== TG 14:0_17:0_18:1 ==

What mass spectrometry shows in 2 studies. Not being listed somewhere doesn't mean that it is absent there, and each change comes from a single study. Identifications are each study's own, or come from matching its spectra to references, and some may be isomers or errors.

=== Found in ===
- heart (Mus musculus)  1 study
- blood plasma (Mus musculus)  1 study
- CD8+ T cells (Mus musculus)  1 study